**SLC12A2 (Solute carrier family 12 member 2), Macaca fascicularis**

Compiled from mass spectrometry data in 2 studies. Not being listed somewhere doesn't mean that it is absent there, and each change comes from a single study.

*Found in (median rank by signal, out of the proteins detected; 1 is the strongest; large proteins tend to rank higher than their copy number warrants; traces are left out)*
  spinal cord; #550 of 5200 (1 study)
  cerebral cortex; #830 of 5300 (1 study)

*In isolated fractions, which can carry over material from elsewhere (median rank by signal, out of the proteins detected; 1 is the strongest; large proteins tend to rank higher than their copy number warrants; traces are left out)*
  cerebral cortex, synaptosomes; #1300 of 7900 (1 study)